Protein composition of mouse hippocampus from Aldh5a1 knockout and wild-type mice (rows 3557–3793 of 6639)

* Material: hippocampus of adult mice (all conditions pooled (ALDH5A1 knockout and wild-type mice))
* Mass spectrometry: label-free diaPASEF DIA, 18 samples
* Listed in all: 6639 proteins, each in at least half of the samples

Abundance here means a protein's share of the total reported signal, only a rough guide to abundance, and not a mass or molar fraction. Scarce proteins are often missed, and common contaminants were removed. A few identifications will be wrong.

3557. Jakmip1  35 ppm
3558. Ecpas  35 ppm
3559. Nxf1  35 ppm, found in 17 of 18
3560. Afg3l2  35 ppm
3561. Acbd3  35 ppm
3562. Camsap2  35 ppm
3563. Dusp14  35 ppm, found in 17 of 18
3564. G6pc3  35 ppm, found in 13 of 18
3565. Slc4a3  35 ppm
3566. Bnip1  35 ppm
3567. Pik3c3  35 ppm
3568. Pacsin3  35 ppm
3569. Cnpy3  35 ppm
3570. Polr2b  35 ppm
3571. Vps18  35 ppm
3572. Gatc  35 ppm
3573. Col1a1  35 ppm
3574. Tstd3  35 ppm
3575. Tmsb15b1  35 ppm
3576. Prcp  35 ppm, found in 16 of 18
3577. Smpd2  35 ppm
3578. Orai2  35 ppm
3579. Bud31  35 ppm, found in 17 of 18
3580. Bag4  35 ppm
3581. Slc25a36  35 ppm
3582. Micall1  35 ppm
3583. Prex1  35 ppm
3584. Smarcd2  35 ppm
3585. Ptprj  35 ppm
3586. Als2  35 ppm
3587. Mid1ip1  35 ppm, found in 17 of 18
3588. Prkaa2  35 ppm
3589. Tmem223  35 ppm
3590. Nck2  35 ppm
3591. Rab8b  35 ppm
3592. Fcsk  35 ppm
3593. Foxk2  35 ppm, found in 16 of 18
3594. Hdac6  35 ppm
3595. Tmem11  35 ppm
3596. Cyb5r1  35 ppm
3597. Aamp  35 ppm
3598. Nme3  35 ppm
3599. Peg3  35 ppm, found in 13 of 18
3600. Mrpl23  35 ppm
3601. Slc25a19  35 ppm
3602. Crocc2  35 ppm
3603. Tmed4  35 ppm
3604. Nacc1  35 ppm
3605. Commd1  35 ppm
3606. Ccdc136  35 ppm
3607. Trim32  35 ppm
3608. Abhd4  35 ppm, found in 16 of 18
3609. Wdr41  35 ppm
3610. AW551984  34 ppm
3611. Znrd2  34 ppm
3612. Ubl7  34 ppm
3613. Triap1  34 ppm
3614. Sparc  34 ppm
3615. Arhgdib  34 ppm
3616. Lpgat1  34 ppm
3617. Ampd3  34 ppm
3618. Tiam1  34 ppm
3619. Gfod1  34 ppm
3620. Dnajc8  34 ppm
3621. Vta1  34 ppm
3622. Tmed5  34 ppm
3623. Ppig  34 ppm
3624. Ildr2  34 ppm
3625. QNG1  34 ppm
3626. Smcr8  34 ppm
3627. Crlf3  34 ppm, found in 17 of 18
3628. Raf1  34 ppm
3629. Mrpl49  34 ppm
3630. Shisa9  34 ppm
3631. Smad2  34 ppm
3632. Crybb1  34 ppm
3633. Tmub1  34 ppm
3634. Spg7  34 ppm
3635. Grcc10  34 ppm
3636. Pcna  34 ppm
3637. Larp4b  34 ppm
3638. Ccdc92  34 ppm
3639. Pde10a  34 ppm, found in 17 of 18
3640. Capn2  34 ppm
3641. Ube2g1  34 ppm
3642. Igsf9b  34 ppm
3643. Ccs  34 ppm
3644. Nudt16l1  34 ppm
3645. Selenoo  34 ppm
3646. Cacna1c  34 ppm, found in 17 of 18
3647. Metap1  34 ppm
3648. Disp2  34 ppm
3649. Rbm10  34 ppm
3650. Arhgef17  34 ppm
3651. Yipf6  34 ppm
3652. P33monox  34 ppm
3653. Flii  34 ppm
3654. Tex10  34 ppm, found in 17 of 18
3655. Exosc9  34 ppm
3656. Ipcef1  34 ppm
3657. Bcar1  34 ppm
3658. Tnip1  34 ppm, found in 14 of 18
3659. Wdr5  34 ppm
3660. Opalin  34 ppm, found in 16 of 18
3661. Tsc22d4  34 ppm
3662. Shfl  34 ppm
3663. Phospho1  34 ppm
3664. R3hdm2  34 ppm
3665. Snx16  34 ppm
3666. Cops5  34 ppm
3667. Mllt11  34 ppm, found in 13 of 18
3668. Ccn3  34 ppm
3669. Nudt7  34 ppm, found in 14 of 18
3670. Inpp5f  34 ppm
3671. Rp2  34 ppm, found in 17 of 18
3672. Sf1  34 ppm
3673. Gatm  34 ppm
3674. Itih3  34 ppm
3675. Arhgef26  34 ppm
3676. Ephx2  34 ppm
3677. Bace1  34 ppm
3678. Ddhd2  34 ppm
3679. Ndufaf4  34 ppm
3680. Isy1  34 ppm, found in 16 of 18
3681. Tex264  34 ppm
3682. Maip1  34 ppm
3683. Tars2  34 ppm
3684. Smyd5  34 ppm
3685. Cd151  34 ppm
3686. Pdlim5  34 ppm
3687. Yjefn3  34 ppm
3688. Gstk1  34 ppm
3689. Mrpl46  34 ppm
3690. Rbm25  34 ppm
3691. Coq8a  34 ppm
3692. Ecsit  34 ppm
3693. Dnajc3  33 ppm
3694. Inf2  33 ppm
3695. Cdh8  33 ppm
3696. Zyx  33 ppm
3697. Cmtr1  33 ppm
3698. D2hgdh  33 ppm, found in 10 of 18
3699. Prkab2  33 ppm
3700. Kctd6  33 ppm
3701. Oxsm  33 ppm
3702. Emb  33 ppm
3703. Cybc1  33 ppm
3704. Smarcd1  33 ppm
3705. Rapgef6  33 ppm
3706. Plcl1  33 ppm
3707. Rab27b  33 ppm
3708. Scyl1  33 ppm
3709. Wdr26  33 ppm
3710. Eif4ebp2  33 ppm
3711. Amacr  33 ppm
3712. Apool  33 ppm
3713. Mrpl24  33 ppm
3714. Spock1  33 ppm, found in 17 of 18
3715. Aldh18a1  33 ppm
3716. Mtmr9  33 ppm
3717. Mon2  33 ppm
3718. Efr3a  33 ppm
3719. Otulin  33 ppm, found in 17 of 18
3720. Diras1  33 ppm
3721. Srp14  33 ppm
3722. Cryzl1  33 ppm
3723. Lzts3  33 ppm
3724. Tulp3  33 ppm
3725. Mapk8ip3  33 ppm
3726. Tppp3  33 ppm
3727. Fkbp5  33 ppm
3728. Ablim1  33 ppm
3729. Tmem263  33 ppm
3730. Dis3  33 ppm
3731. Ubl3  33 ppm
3732. Hid1  33 ppm
3733. Fut8  33 ppm
3734. Hs1bp3  33 ppm, found in 17 of 18
3735. Bax  33 ppm
3736. Fgb  33 ppm
3737. Golga2  33 ppm
3738. Paox  33 ppm
3739. Usp24  33 ppm
3740. Hexim1  33 ppm, found in 16 of 18
3741. Micu3  33 ppm
3742. Tmem106b  33 ppm
3743. Slc25a10  33 ppm
3744. Lims1  33 ppm
3745. Bag3  33 ppm, found in 17 of 18
3746. Aagab  33 ppm
3747. Gfer  33 ppm
3748. Pigk  33 ppm
3749. Nup62  33 ppm
3750. Mrpl22  33 ppm
3751. Snf8  33 ppm
3752. Tnfaip8  33 ppm
3753. Smndc1  33 ppm
3754. Nqo2  33 ppm
3755. Ncbp1  33 ppm
3756. Cstf3  33 ppm
3757. Zfr2  33 ppm
3758. Creb1  33 ppm
3759. Hectd4  33 ppm
3760. C2cd4c  33 ppm
3761. Aqp1  33 ppm, found in 15 of 18
3762. Naa50  33 ppm
3763. Dyrk1a  33 ppm
3764. Abhd14b  33 ppm
3765. Asb6  33 ppm, found in 17 of 18
3766. Bltp3b  33 ppm
3767. Mvd  33 ppm
3768. Sgpl1  33 ppm
3769. Nhsl2  33 ppm
3770. Lpin2  32 ppm
3771. Mapk7  32 ppm
3772. Rufy2  32 ppm, found in 16 of 18
3773. 2410002F23Rik  32 ppm
3774. Dynll2  32 ppm
3775. Chmp7  32 ppm
3776. Ephx1  32 ppm
3777. Cpped1  32 ppm
3778. Dhx30  32 ppm
3779. Pcdh19  32 ppm
3780. F8a1  32 ppm, found in 17 of 18
3781. Fbxo6  32 ppm
3782. Pmm2  32 ppm
3783. Tomm22  32 ppm
3784. Wdr18  32 ppm
3785. Rasal2  32 ppm
3786. Manf  32 ppm
3787. Gss  32 ppm
3788. Phf6  32 ppm, found in 12 of 18
3789. Usp20  32 ppm
3790. Rras  32 ppm
3791. Dars2  32 ppm
3792. Ighg2b  32 ppm
3793. Map7  32 ppm